== Kinesin-like protein KIF2A (Kif2a) in Rattus norvegicus ==

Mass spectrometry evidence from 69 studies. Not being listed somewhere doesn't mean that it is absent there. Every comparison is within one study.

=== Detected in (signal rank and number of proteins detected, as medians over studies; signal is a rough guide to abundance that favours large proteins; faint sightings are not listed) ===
blood — rank 74 of 1400 (1 study)
cortical neurons — rank 310 of 3300 (2 studies, 300 to 310)
medial prefrontal cortex — rank 400 of 4500 (1 study)
lateral septum — rank 490 of 3800 (1 study)
medial amygdala — rank 660 of 4500 (1 study)
hippocampus — rank 670 of 4200 (10 studies, middle half 520 to 790)
trigeminal ganglion — rank 760 of 4800 (1 study)
cerebellar white matter — rank 800 of 4900 (1 study)
neocortex — rank 680 of 3300 (1 study)
spinal cord — rank 930 of 5500 (4 studies, 770 to 1200)
nucleus accumbens — rank 970 of 5900 (2 studies, 430 to 1500)
neurointermediate lobe of pituitary — rank 1100 of 7400 (2 studies, 980 to 1200)
oligodendrocyte precursor cells — rank 750 of 3400 (1 study)
frontal cortex — rank 990 of 5800 (2 studies, 860 to 1100)
cerebellum molecular layer — rank 980 of 5100 (1 study)
heart primordium — rank 1200 of 7200 (1 study)
INS-1 832/13 cells — rank 840 of 3200 (1 study)
INS-1E cells — rank 1200 of 6300 (2 studies, 1100 to 1400)
primitive heart tube — rank 1400 of 7100 (1 study)
brain — rank 940 of 3100 (8 studies, middle half 780 to 1200)
INS-1 cells — rank 1200 of 5000 (1 study)
C6 cells — rank 690 of 1300 (1 study)
R28 cells — rank 1400 of 4200 (1 study)
testis — rank 1200 of 3000 (4 studies, 1100 to 1700)
spinal dorsal horn — rank 880 of 1700 (1 study)
spleen — rank 1200 of 2600 (1 study)
lung — rank 2200 of 5100 (3 studies, 1600 to 2600)
NR8383 cells — rank 2500 of 6000 (1 study)
cultured neuronal cells — rank 2600 of 6300 (1 study)
bone marrow mesenchymal stromal cells — rank 2900 of 7300 (1 study)
astrocytes — rank 2200 of 3700 (1 study)
PC12 cells — rank 2200 of 3600 (3 studies, 1000 to 2300)
RCS cells — rank 2200 of 3400 (1 study)
heart — rank 2800 of 5500 (2 studies, 2700 to 2900)
cardiomyocytes — rank 2800 of 5500 (1 study)
kidney — rank 3400 of 7300 (3 studies, 3200 to 4100)
prostate — rank 2500 of 3900 (1 study)
glomerulus — rank 3400 of 6200 (1 study)
right atrium — rank 3300 of 5700 (1 study)
left atrium — rank 3300 of 5600 (1 study)
kidney tubules — rank 3600 of 5900 (1 study)
left ventricle — rank 3600 of 5400 (1 study)
right ventricle — rank 3600 of 5300 (1 study)

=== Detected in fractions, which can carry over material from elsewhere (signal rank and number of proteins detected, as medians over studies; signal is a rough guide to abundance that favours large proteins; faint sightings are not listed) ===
spermatids, manchette — rank 95 of 1700 (1 study)
INS-1E cells, membranes — rank 670 of 9300 (1 study)
INS-1E cells, nucleus — rank 850 of 9300 (1 study)
frontal cortex, synaptosomes — rank 820 of 6700 (1 study)
hippocampus, synaptoneurosomes — rank 660 of 3800 (1 study)
brain, synaptic vesicles — rank 850 of 3200 (1 study)

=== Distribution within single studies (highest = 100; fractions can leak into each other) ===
brain 100, testis 47, spleen 29, heart 21, down to kidney 9
testis 100, lung 38, skeletal muscle 25, kidney 22
fractions of INS-1E cells: nucleus 100, membranes 80, whole 36, cytoplasm 10

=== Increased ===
left ventricular myocardium of adult male Sprague-Dawley rats | 4 h after 13.5 min ischemia-reperfusion vs early time point, without preconditioning | 1.4-fold (n=8)
neonatal rat ventricular myocytes in culture | Tbx18 transduction vs GFP transduction | 1.3-fold (n=5)

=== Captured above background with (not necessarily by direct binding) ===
immunoprecipitates from cultured rat cardiomyocytes | vinculin pull-down vs IgG control | quantified only in Vinculin IP (n=3)
GST-14-3-3 epsilon pull-downs from cortical neuron lysate of embryonic rats | wild-type 14-3-3 pull-down vs K49E mutant 14-3-3 pull-down, both with vehicle | quantified only in WT vehicle (n=3)

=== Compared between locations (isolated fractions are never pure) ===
Rattus norvegicus brain | synaptic vesicle fraction vs synaptosome fraction | 3.6-fold lower (n=3)
Rattus norvegicus | brain vs liver | quantified only in brain (n=3)
femoral bone tissue of rats | defect callus with scaffold vs contralateral bone, diabetic rats, 21 days | 1.8-fold lower (n=4)
Rattus norvegicus INS-1E cells | cytoplasm vs total lysate | 4.6-fold lower (n=3)
Rattus norvegicus INS-1E cells | membrane fraction vs total lysate | 1.8-fold higher (n=3)
Rattus norvegicus INS-1E cells | nucleus vs total lysate | 2.6-fold higher (n=3)
Rattus norvegicus | liver vs brain | 27-fold lower (n=8, technical repeats)
Rattus norvegicus | lung vs kidney | 1.6-fold higher (n=4)
Rattus norvegicus | testis vs kidney | 4.7-fold higher (n=4)